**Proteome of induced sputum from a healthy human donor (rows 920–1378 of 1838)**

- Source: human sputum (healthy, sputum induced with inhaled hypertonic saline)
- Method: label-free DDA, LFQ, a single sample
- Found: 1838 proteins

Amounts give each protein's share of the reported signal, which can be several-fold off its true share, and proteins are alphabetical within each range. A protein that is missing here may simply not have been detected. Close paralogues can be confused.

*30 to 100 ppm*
- AARS1 (Alanine--tRNA ligase, cytoplasmic)
- ABCD3 (ATP-binding cassette sub-family D member 3)
- ABCE1 (ATP-binding cassette sub-family E member 1)
- ACAA1 (3-ketoacyl-CoA thiolase, peroxisomal)
- ACAA2 (3-ketoacyl-CoA thiolase, mitochondrial)
- ACAT1 (Acetyl-CoA acetyltransferase, mitochondrial)
- ACLY (ATP-citrate synthase)
- ACO1 (Cytoplasmic aconitate hydratase)
- ACO2 (Aconitate hydratase, mitochondrial)
- ACOX3 (Peroxisomal acyl-coenzyme A oxidase 3)
- ACSL1 (Long-chain-fatty-acid--CoA ligase 1)
- ADH1C (Alcohol dehydrogenase 1C)
- ADH5 (Alcohol dehydrogenase class-3)
- ADK (Adenosine kinase)
- AFDN (Afadin)
- AGT (Angiotensinogen)
- AHSA1 (Activator of 90 kDa heat shock protein ATPase homolog 1)
- AIFM1 (Apoptosis-inducing factor 1, mitochondrial)
- AK2 (Adenylate kinase 2, mitochondrial)
- AKR1B10 (Aldo-keto reductase family 1 member B10)
- ALDH3A2 (Aldehyde dehydrogenase family 3 member A2)
- ALOX15 (Polyunsaturated fatty acid lipoxygenase ALOX15)
- ALPL (Alkaline phosphatase, tissue-nonspecific isozyme)
- AMBP (Protein AMBP)
- AMY2B (Alpha-amylase 2B)
- ANKRD13A (Ankyrin repeat domain-containing protein 13A)
- ANKRD22 (Ankyrin repeat domain-containing protein 22)
- ANP32B (Acidic leucine-rich nuclear phosphoprotein 32 family member B)
- ANXA6 (Annexin A6)
- AP1G1 (AP-1 complex subunit gamma-1)
- AP3D1 (AP-3 complex subunit delta-1)
- APOA4 (Apolipoprotein A-IV)
- APOD (Apolipoprotein D)
- ARF5 (ADP-ribosylation factor 5)
- ARG1 (Arginase-1)
- ARL1 (ADP-ribosylation factor-like protein 1)
- ARL6IP5 (PRA1 family protein 3)
- ARMT1 (Damage-control phosphatase ARMT1)
- ARPC5L (Actin-related protein 2/3 complex subunit 5-like protein)
- ATIC (Bifunctional purine biosynthesis protein ATIC)
- ATP5MF (ATP synthase F(0) complex subunit f, mitochondrial)
- ATP5MG (ATP synthase F(0) complex subunit g, mitochondrial)
- ATP5PB (ATP synthase peripheral stalk subunit b, mitochondrial)
- ATP5PD (ATP synthase peripheral stalk subunit d, mitochondrial)
- ATP6AP2 (Renin receptor)
- ATP6V1D (V-type proton ATPase subunit D)
- ATP6V1E1 (V-type proton ATPase subunit E 1)
- ATP6V1G1 (V-type proton ATPase subunit G 1)
- ATP6V1H (V-type proton ATPase subunit H)
- ATRN (Attractin)
- B4GALT1 (Beta-1,4-galactosyltransferase 1)
- B4GAT1 (Beta-1,4-glucuronyltransferase 1)
- BAIAP2 (BAR/IMD domain-containing adapter protein 2)
- BLMH (Bleomycin hydrolase)
- BPI (Bactericidal permeability-increasing protein)
- BRK1 (Protein BRICK1)
- BTF3L4 (Transcription factor BTF3 homolog 4)
- BTK (Tyrosine-protein kinase BTK)
- C11orf54 (Ester hydrolase C11orf54)
- C16orf89 (UPF0764 protein C16orf89)
- C4A (Complement C4-A)
- C6orf132 (Uncharacterized protein C6orf132)
- CDA (Cytidine deaminase)
- CDC37 (Hsp90 co-chaperone Cdc37)
- CEACAM8 (Cell adhesion molecule CEACAM8)
- CHMP3 (Charged multivesicular body protein 3)
- CLIP1 (CAP-Gly domain-containing linker protein 1)
- CLN5 (Bis(monoacylglycero)phosphate synthase CLN5)
- CMAS (N-acylneuraminate cytidylyltransferase)
- CNN3 (Calponin-3)
- CNP (2',3'-cyclic-nucleotide 3'-phosphodiesterase)
- COL6A2 (Collagen alpha-2(VI) chain)
- COPB1 (Coatomer subunit beta)
- COPB2 (Coatomer subunit beta')
- COPE (Coatomer subunit epsilon)
- COPG1 (Coatomer subunit gamma-1)
- COPS3 (COP9 signalosome complex subunit 3)
- CORO1B (Coronin-1B)
- COX6B1 (Cytochrome c oxidase subunit 6B1)
- CPD (Carboxypeptidase D)
- CPNE1 (Copine-1)
- CPPED1 (Serine/threonine-protein phosphatase CPPED1)
- CRYBG2 (Beta/gamma crystallin domain-containing protein 2)
- CSK (Tyrosine-protein kinase CSK)
- CSNK1A1/CSNK1A1L (Casein kinase I isoform alpha)
- CSRP1 (Cysteine and glycine-rich protein 1)
- CTBS (Di-N-acetylchitobiase)
- CTSA (Lysosomal protective protein)
- CTSS (Cathepsin S)
- CTTN (Src substrate cortactin)
- CUL3 (Cullin-3)
- CYB5A (Cytochrome b5)
- CYB5R1 (NADH-cytochrome b5 reductase 1)
- CYCS (Cytochrome c)
- CYFIP1 (Cytoplasmic FMR1-interacting protein 1)
- CYRIB (CYFIP-related Rac1 interactor B)
- DBI (Acyl-CoA-binding protein)
- DCTN1 (Dynactin subunit 1)
- DCTN2 (Dynactin subunit 2)
- DCXR (L-xylulose reductase)
- DDAH2 (Putative hydrolase DDAH2)
- DDX1 (ATP-dependent RNA helicase DDX1)
- DECR1 (2,4-dienoyl-CoA reductase [(3E)-enoyl-CoA-producing], mitochondrial)
- DEK (Protein DEK)
- DGKA (Diacylglycerol kinase alpha)
- DHX15 (ATP-dependent RNA helicase DHX15)
- DLST (Dihydrolipoyllysine-residue succinyltransferase component of 2-oxoglutarate dehydrogenase complex, mitochondrial)
- DNAJA2 (DnaJ homolog subfamily A member 2)
- DNAJB11 (DnaJ homolog subfamily B member 11)
- DNAJB9 (DnaJ homolog subfamily B member 9)
- DNPH1 (5-hydroxymethyl-dUMP N-hydrolase)
- DPP4 (Dipeptidyl peptidase 4)
- DPYSL2 (Dihydropyrimidinase-related protein 2)
- DYNC1I2 (Cytoplasmic dynein 1 intermediate chain 2)
- DYNC1LI1 (Cytoplasmic dynein 1 light intermediate chain 1)
- DYNLRB1/DYNLRB2 (Dynein light chain roadblock-type 1)
- ECH1 (Delta(3,5)-Delta(2,4)-dienoyl-CoA isomerase, mitochondrial)
- EEA1 (Early endosome antigen 1)
- EHD1 (EH domain-containing protein 1)
- EHD4 (EH domain-containing protein 4)
- EIF1AX/EIF1AY (Eukaryotic translation initiation factor 1A, X-chromosomal)
- EIF2S1 (Eukaryotic translation initiation factor 2 subunit 1)
- EIF2S3/EIF2S3B (Eukaryotic translation initiation factor 2 subunit 3)
- EIF3A (Eukaryotic translation initiation factor 3 subunit A)
- EIF3C/EIF3CL (Eukaryotic translation initiation factor 3 subunit C)
- EIF3D (Eukaryotic translation initiation factor 3 subunit D)
- EIF3F (Eukaryotic translation initiation factor 3 subunit F)
- EIF3G (Eukaryotic translation initiation factor 3 subunit G)
- EIF3I (Eukaryotic translation initiation factor 3 subunit I)
- EIF3L (Eukaryotic translation initiation factor 3 subunit L)
- EIF3M (Eukaryotic translation initiation factor 3 subunit M)
- EIF4A2 (Eukaryotic initiation factor 4A-II)
- EIF5 (Eukaryotic translation initiation factor 5)
- EIF6 (Eukaryotic translation initiation factor 6)
- ELOC (Elongin-C)
- EML2 (Echinoderm microtubule-associated protein-like 2)
- ENOPH1 (Enolase-phosphatase E1)
- EPRS1 (Bifunctional glutamate/proline--tRNA ligase)
- ERLIN2 (Erlin-2)
- ESRP1 (Epithelial splicing regulatory protein 1)
- ESYT1 (Extended synaptotagmin-1)
- ETF1 (Eukaryotic peptide chain release factor subunit 1)
- ETFB (Electron transfer flavoprotein subunit beta)
- ETHE1 (Persulfide dioxygenase ETHE1, mitochondrial)
- FAM162A (Protein FAM162A)
- FAM25G/FAM25C/FAM25A (Protein FAM25G)
- FAM83H (Protein FAM83H)
- FARSB (Phenylalanine--tRNA ligase beta subunit)
- FDXR (NADPH:adrenodoxin oxidoreductase, mitochondrial)
- FERMT3 (Fermitin family homolog 3)
- FH (Fumarate hydratase, mitochondrial)
- FKBP3 (Peptidyl-prolyl cis-trans isomerase FKBP3)
- FKBP4 (Peptidyl-prolyl cis-trans isomerase FKBP4)
- FSCN1 (Fascin)
- FUCA1 (Tissue alpha-L-fucosidase)
- GALNT3 (Polypeptide N-acetylgalactosaminyltransferase 3)
- GALNT4 (Polypeptide N-acetylgalactosaminyltransferase 4)
- GALNT5 (Polypeptide N-acetylgalactosaminyltransferase 5)
- GART (Trifunctional purine biosynthetic protein adenosine-3)
- GATD3 (Glutamine amidotransferase-like class 1 domain-containing protein 3, mitochondrial)
- GBE1 (1,4-alpha-glucan-branching enzyme)
- GBP2 (Guanylate-binding protein 2)
- GCHFR (GTP cyclohydrolase 1 feedback regulatory protein)
- GDI1 (Rab GDP dissociation inhibitor alpha)
- GDPD3 (Lysophospholipase D GDPD3)
- GET3 (ATPase GET3)
- GFPT1 (Glutamine--fructose-6-phosphate aminotransferase [isomerizing] 1)
- GGCT (Gamma-glutamylcyclotransferase)
- GLG1 (Golgi apparatus protein 1)
- GLOD4 (Glyoxalase domain-containing protein 4)
- GMPPA (Mannose-1-phosphate guanylyltransferase regulatory subunit alpha)
- GMPPB (Mannose-1-phosphate guanylyltransferase catalytic subunit beta)
- GNB1 (Guanine nucleotide-binding protein G(I)/G(S)/G(T) subunit beta-1)
- GNPDA1 (Glucosamine-6-phosphate deaminase 1)
- GOT1 (Aspartate aminotransferase, cytoplasmic)
- GOT2 (Aspartate aminotransferase, mitochondrial)
- GPX1 (Glutathione peroxidase 1)
- GPX3 (Glutathione peroxidase 3)
- GRB2 (Growth factor receptor-bound protein 2)
- GRHPR (Glyoxylate reductase/hydroxypyruvate reductase)
- GSDMA (Gasdermin-A)
- GSPT1 (Eukaryotic peptide chain release factor GTP-binding subunit ERF3A)
- GSTK1 (Glutathione S-transferase kappa 1)
- GSTT1 (Glutathione S-transferase theta-1)
- GUSB (Beta-glucuronidase)
- HARS1 (Histidine--tRNA ligase, cytoplasmic)
- HCLS1 (Hematopoietic lineage cell-specific protein)
- HDLBP (Vigilin)
- HK3 (Hexokinase-3)
- HLA-B (HLA class I histocompatibility antigen, B alpha chain)
- HM13 (Signal peptide peptidase)
- HMGCS1 (Hydroxymethylglutaryl-CoA synthase, cytoplasmic)
- HNRNPF (Heterogeneous nuclear ribonucleoprotein F)
- HNRNPH2 (Heterogeneous nuclear ribonucleoprotein H2)
- HNRNPR (Heterogeneous nuclear ribonucleoprotein R)
- HNRNPUL2 (Heterogeneous nuclear ribonucleoprotein U-like protein 2)
- HP1BP3 (Heterochromatin protein 1-binding protein 3)
- HSD17B12 (Very-long-chain 3-oxoacyl-CoA reductase)
- HSPA13 (Heat shock 70 kDa protein 13)
- HSPA2 (Heat shock-related 70 kDa protein 2)
- HSPA4L (Heat shock 70 kDa protein 4L)
- HSPB8 (Heat shock protein beta-8)
- HSPH1 (Heat shock protein 105 kDa)
- HUWE1 (E3 ubiquitin-protein ligase HUWE1)
- ICAM1 (Intercellular adhesion molecule 1)
- IDE (Insulin-degrading enzyme)
- IDI1 (Isopentenyl-diphosphate Delta-isomerase 1)
- IGHV1-3 (Immunoglobulin heavy variable 1-3)
- IGHV3-49 (Immunoglobulin heavy variable 3-49)
- IGHV3-64 (Immunoglobulin heavy variable 3-64)
- IGKV1D-39/IGKV1-39 (Immunoglobulin kappa variable 1D-39)
- IGKV2-30/IGKV2D-30 (Immunoglobulin kappa variable 2-30)
- IGLV3-25/IGLV3-27 (Immunoglobulin lambda variable 3-25)
- IGLV6-57 (Immunoglobulin lambda variable 6-57)
- IMPA1 (Inositol monophosphatase 1)
- IMPDH2 (Inosine-5'-monophosphate dehydrogenase 2)
- IPO5 (Importin-5)
- ITIH2 (Inter-alpha-trypsin inhibitor heavy chain H2)
- ITIH4 (Inter-alpha-trypsin inhibitor heavy chain H4)
- ITPR2 (Inositol 1,4,5-trisphosphate-gated calcium channel ITPR2)
- KARS1 (Lysine--tRNA ligase)
- KCTD12 (BTB/POZ domain-containing protein KCTD12)
- KHDRBS1 (KH domain-containing, RNA-binding, signal transduction-associated protein 1)
- KIF5B (Kinesin-1 heavy chain)
- KPNA4 (Importin subunit alpha-3)
- KPNA6/KPNA5 (Importin subunit alpha-7)
- KRT85/KRT86/KRT81 (Keratin, type II cuticular Hb5)
- LAD1 (Ladinin-1)
- LAMTOR1 (Ragulator complex protein LAMTOR1)
- LASP1 (LIM and SH3 domain protein 1)
- LGALSL (Galectin-related protein)
- LIPA (Lysosomal acid lipase/cholesteryl ester hydrolase)
- LMAN1 (Protein ERGIC-53)
- LRRFIP1 (Leucine-rich repeat flightless-interacting protein 1)
- LYN (Tyrosine-protein kinase Lyn)
- LYPLA1 (Acyl-protein thioesterase 1)
- LYPLA2 (Acyl-protein thioesterase 2)
- MAN1A1 (Mannosyl-oligosaccharide 1,2-alpha-mannosidase IA)
- MAN2A1 (Alpha-mannosidase 2)
- MANBA (Beta-mannosidase)
- MANF (Mesencephalic astrocyte-derived neurotrophic factor)
- MAP2K1 (Dual specificity mitogen-activated protein kinase kinase 1)
- MAP4 (Microtubule-associated protein 4)
- MAPK3 (Mitogen-activated protein kinase 3)
- MAPRE1 (Microtubule-associated protein RP/EB family member 1)
- MCTS1 (Malignant T-cell-amplified sequence 1)
- MDK (Midkine)
- ME1 (NADP-dependent malic enzyme)
- MELTF (Melanotransferrin)
- METAP1 (Methionine aminopeptidase 1)
- MGST3 (Glutathione S-transferase 3, mitochondrial)
- MIF (Macrophage migration inhibitory factor)
- MMP8 (Neutrophil collagenase)
- MTAP (S-methyl-5'-thioadenosine phosphorylase)
- MTCH2 (Mitochondrial carrier homolog 2)
- MTHFD1 (C-1-tetrahydrofolate synthase, cytoplasmic)
- MUC1 (Mucin-1)
- MUC4 (Mucin-4)
- MVD (Diphosphomevalonate decarboxylase)
- MX1 (Interferon-induced GTP-binding protein Mx1)
- MYO1C (Unconventional myosin-Ic)
- MYO1D (Unconventional myosin-Id)
- NANS (N-acetylneuraminate-9-phosphate synthase)
- NAP1L1 (Nucleosome assembly protein 1-like 1)
- NAP1L4 (Nucleosome assembly protein 1-like 4)
- NAPRT (Nicotinate phosphoribosyltransferase)
- NCF1/NCF1B/NCF1C (Neutrophil cytosol factor 1)
- NDUFS1 (NADH-ubiquinone oxidoreductase 75 kDa subunit, mitochondrial)
- NIPSNAP3A (Protein NipSnap homolog 3A)
- NIT2 (Omega-amidase NIT2)
- NMES1 (Normal mucosa of esophagus-specific gene 1 protein)
- NMT1 (Glycylpeptide N-tetradecanoyltransferase 1)
- NONO (Non-POU domain-containing octamer-binding protein)
- NPLOC4 (Nuclear protein localization protein 4 homolog)
- NSF (Vesicle-fusing ATPase)
- NUTF2 (Nuclear transport factor 2)
- OAF (Out at first protein homolog)
- OGDH (2-oxoglutarate dehydrogenase complex component E1)
- OS9 (Protein OS-9)
- PADI1 (Protein-arginine deiminase type-1)
- PADI4 (Protein-arginine deiminase type-4)
- PAFAH1B2 (Platelet-activating factor acetylhydrolase IB subunit alpha2)
- PAICS (Bifunctional phosphoribosylaminoimidazole carboxylase/phosphoribosylaminoimidazole succinocarboxamide synthetase)
- PBXIP1 (Pre-B-cell leukemia transcription factor-interacting protein 1)
- PCYOX1 (Prenylcysteine oxidase 1)
- PDGFC (Platelet-derived growth factor C)
- PDIA4 (Protein disulfide-isomerase A4)
- PDLIM2 (PDZ and LIM domain protein 2)
- PEBP4 (Phosphatidylethanolamine-binding protein 4)
- PEPD (Xaa-Pro dipeptidase)
- PGLYRP1 (Peptidoglycan recognition protein 1)
- PGM1 (Phosphoglucomutase-1)
- PGRMC2 (Membrane-associated progesterone receptor component 2)
- PHGDH (D-3-phosphoglycerate dehydrogenase)
- PICALM (Phosphatidylinositol-binding clathrin assembly protein)
- PITPNA (Phosphatidylinositol transfer protein alpha isoform)
- PITPNB (Phosphatidylinositol transfer protein beta isoform)
- PLBD1 (Phospholipase B-like 1)
- PLEK (Pleckstrin)
- PLOD1 (Procollagen-lysine,2-oxoglutarate 5-dioxygenase 1)
- PMVK (Phosphomevalonate kinase)
- POR (NADPH--cytochrome P450 reductase)
- PPA2 (Inorganic pyrophosphatase 2, mitochondrial)
- PPIF (Peptidyl-prolyl cis-trans isomerase F, mitochondrial)
- PPM1F (Protein phosphatase 1F)
- PPP1R12A (Protein phosphatase 1 regulatory subunit 12A)
- PPP1R7 (Protein phosphatase 1 regulatory subunit 7)
- PPP2R2A (Serine/threonine-protein phosphatase 2A 55 kDa regulatory subunit B alpha isoform)
- PPP4C (Serine/threonine-protein phosphatase 4 catalytic subunit)
- PPP4R1 (Serine/threonine-protein phosphatase 4 regulatory subunit 1)
- PRCP (Lysosomal Pro-X carboxypeptidase)
- PREP (Prolyl endopeptidase)
- PRKACA (cAMP-dependent protein kinase catalytic subunit alpha)
- PRKAR2A (cAMP-dependent protein kinase type II-alpha regulatory subunit)
- PROS1 (Vitamin K-dependent protein S)
- PRPF19 (Pre-mRNA-processing factor 19)
- PRPF8 (Pre-mRNA-processing-splicing factor 8)
- PSMA1 (Proteasome subunit alpha type-1)
- PSMA3 (Proteasome subunit alpha type-3)
- PSMA6 (Proteasome subunit alpha type-6)
- PSMB10 (Proteasome subunit beta type-10)
- PSMB2 (Proteasome subunit beta type-2)
- PSMB3 (Proteasome subunit beta type-3)
- PSMB4 (Proteasome subunit beta type-4)
- PSMB7 (Proteasome subunit beta type-7)
- PSMC1 (26S proteasome regulatory subunit 4)
- PSMC2 (26S proteasome regulatory subunit 7)
- PSMC3 (26S proteasome regulatory subunit 6A)
- PSMC4 (26S proteasome regulatory subunit 6B)
- PSMD10 (26S proteasome non-ATPase regulatory subunit 10)
- PSMD11 (26S proteasome non-ATPase regulatory subunit 11)
- PSMD13 (26S proteasome non-ATPase regulatory subunit 13)
- PSMD14 (26S proteasome non-ATPase regulatory subunit 14)
- PSMD2 (26S proteasome non-ATPase regulatory subunit 2)
- PSMD4 (26S proteasome non-ATPase regulatory subunit 4)
- PSMD5 (26S proteasome non-ATPase regulatory subunit 5)
- PSMD6 (26S proteasome non-ATPase regulatory subunit 6)
- PSMF1 (Proteasome inhibitor PI31 subunit)
- PTBP3 (Polypyrimidine tract-binding protein 3)
- PTGR1 (Prostaglandin reductase 1)
- PTK2B (Protein-tyrosine kinase 2-beta)
- PTK6 (Protein-tyrosine kinase 6)
- PTPA (Serine/threonine-protein phosphatase 2A activator)
- PTPN1 (Tyrosine-protein phosphatase non-receptor type 1)
- QARS1 (Glutamine--tRNA ligase)
- RAB11FIP1 (Rab11 family-interacting protein 1)
- RAB18 (Ras-related protein Rab-18)
- RAB3D (Ras-related protein Rab-3D)
- RAB5B (Ras-related protein Rab-5B)
- RAB8A (Ras-related protein Rab-8A)
- RAP2B (Ras-related protein Rap-2b)
- RASSF2 (Ras association domain-containing protein 2)
- RBBP7 (Histone-binding protein RBBP7)
- RDX (Radixin)
- RNASE3 (Eosinophil cationic protein)
- RNASE7 (Ribonuclease 7)
- RPL28 (Large ribosomal subunit protein eL28)
- RPL32 (Large ribosomal subunit protein eL32)
- RRBP1 (Ribosome-binding protein 1)
- RSU1 (Ras suppressor protein 1)
- RTCB (RNA-splicing ligase RtcB homolog)
- RTN3 (Reticulon-3)
- RUVBL1 (RuvB-like 1)
- RUVBL2 (RuvB-like 2)
- SAA1 (Serum amyloid A-1 protein)
- SAMD9 (Sterile alpha motif domain-containing protein 9)
- SARS1 (Serine--tRNA ligase, cytoplasmic)
- SBDS (Ribosome maturation protein SBDS)
- SCAMP2 (Secretory carrier-associated membrane protein 2)
- SCFD1 (Sec1 family domain-containing protein 1)
- SCIN (Scinderin)
- SCP2 (Sterol carrier protein 2)
- SEC13 (Protein SEC13 homolog)
- SEC22B (Vesicle-trafficking protein SEC22b)
- SEC23A (Protein transport protein Sec23A)
- SEC24C (Protein transport protein Sec24C)
- SEC31A (Protein transport protein Sec31A)
- SEPTIN2 (Septin-2)
- SEPTIN8 (Septin-8)
- SERPINA4 (Kallistatin)
- SERPINB4 (Serpin B4)
- SERPIND1 (Heparin cofactor 2)
- SET/SETSIP (Protein SET)
- SH3BGRL2 (SH3 domain-binding glutamic acid-rich-like protein 2)
- SH3GL1 (Endophilin-A2)
- SHMT1 (Serine hydroxymethyltransferase, cytosolic)
- SIAE (Sialate O-acetylesterase)
- SKIC8 (Superkiller complex protein 8)
- SMC3 (Structural maintenance of chromosomes protein 3)
- SNAP29 (Synaptosomal-associated protein 29)
- SNRPD3 (Small nuclear ribonucleoprotein Sm D3)
- SNRPF (Small nuclear ribonucleoprotein F)
- SNRPN/SNRPB (Small nuclear ribonucleoprotein-associated protein N)
- SNX1 (Sorting nexin-1)
- SNX2 (Sorting nexin-2)
- SNX3 (Sorting nexin-3)
- SORD (Sorbitol dehydrogenase)
- SORT1 (Sortilin)
- SPCS2 (Signal peptidase complex subunit 2)
- SPTBN2 (Spectrin beta chain, non-erythrocytic 2)
- SRSF3 (Serine/arginine-rich splicing factor 3)
- ST3GAL1 (CMP-N-acetylneuraminate-beta-galactosamide-alpha-2,3-sialyltransferase 1)
- ST6GALNAC1 (Alpha-N-acetylgalactosaminide alpha-2,6-sialyltransferase 1)
- STAT1 (Signal transducer and activator of transcription 1-alpha/beta)
- STAT6 (Signal transducer and activator of transcription 6)
- STIM1 (Stromal interaction molecule 1)
- STRAP (Serine-threonine kinase receptor-associated protein)
- STX7 (Syntaxin-7)
- STXBP2 (Syntaxin-binding protein 2)
- SUCLG2 (Succinate--CoA ligase [GDP-forming] subunit beta, mitochondrial)
- SUGT1 (Protein SGT1 homolog)
- SURF4 (Surfeit locus protein 4)
- SYNE2 (Nesprin-2)
- SYNGR2 (Synaptogyrin-2)
- SYTL1 (Synaptotagmin-like protein 1)
- TAF15 (TATA-binding protein-associated factor 2N)
- TARDBP (TAR DNA-binding protein 43)
- TAX1BP3 (Tax1-binding protein 3)
- TBCA (Tubulin-specific chaperone A)
- TBCB (Tubulin-folding cofactor B)
- TJP1 (Tight junction protein 1)
- TM9SF2 (Transmembrane 9 superfamily member 2)
- TMCO1 (Calcium load-activated calcium channel)
- TMED2 (Transmembrane emp24 domain-containing protein 2)
- TMED7 (Transmembrane emp24 domain-containing protein 7)
- TMED9 (Transmembrane emp24 domain-containing protein 9)
- TMEM131L (Transmembrane protein 131-like)
- TMEM43 (Transmembrane protein 43)
- TMX1 (Thioredoxin-related transmembrane protein 1)
- TOMM70 (Mitochondrial import receptor subunit TOM70)
- TPD52L2 (Tumor protein D54)
- TRIP10 (Cdc42-interacting protein 4)
- TSG101 (Tumor susceptibility gene 101 protein)
- TSPAN8 (Tetraspanin-8)
- TSPO (Translocator protein)
- TUBA1C (Tubulin alpha-1C chain)
- U2AF2 (Splicing factor U2AF 65 kDa subunit)
- UBE2I (SUMO-conjugating enzyme UBC9)
- UBE2K (Ubiquitin-conjugating enzyme E2 K)
- UBR4 (E3 ubiquitin-protein ligase UBR4)
- UGGT1 (UDP-glucose:glycoprotein glucosyltransferase 1)
- UGT1A7/UGT1A9/UGT1A8 (UDP-glucuronosyltransferase 1A7)
- USP14 (Ubiquitin carboxyl-terminal hydrolase 14)
- VAMP8 (Vesicle-associated membrane protein 8)
- VAPA (Vesicle-associated membrane protein-associated protein A)
- VARS1 (Valine--tRNA ligase)
- VASP (Vasodilator-stimulated phosphoprotein)
- VNN2 (Pantetheine hydrolase VNN2)
- VPS28 (Vacuolar protein sorting-associated protein 28 homolog)
- VPS37B (Vacuolar protein sorting-associated protein 37B)
- VSIG10L (V-set and immunoglobulin domain-containing protein 10-like)
- VSIG8 (V-set and immunoglobulin domain-containing protein 8)
- VSNL1 (Visinin-like protein 1)
- VTA1 (Vacuolar protein sorting-associated protein VTA1 homolog)
- WARS1 (Tryptophan--tRNA ligase, cytoplasmic)
- WASF2 (Actin-binding protein WASF2)
- WDFY1 (WD repeat and FYVE domain-containing protein 1)
- XPNPEP1 (Xaa-Pro aminopeptidase 1)
- YARS1 (Tyrosine--tRNA ligase, cytoplasmic)